# stoml2 MGC69303 protein in Xenopus tropicalis

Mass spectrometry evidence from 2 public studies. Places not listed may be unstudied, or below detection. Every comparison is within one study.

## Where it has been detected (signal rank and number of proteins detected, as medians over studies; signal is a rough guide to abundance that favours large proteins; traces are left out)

  embryo; #560 of 1900 (1 study)
  toe tip; #980 of 2300 (1 study)
  toe tip with claw; #1400 of 2100 (1 study)
  back skin; #1400 of 2100 (1 study)

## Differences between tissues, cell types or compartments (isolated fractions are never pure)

  clawless outer toe tips vs back skin [Xenopus tropicalis]: 2.2× higher (n=3)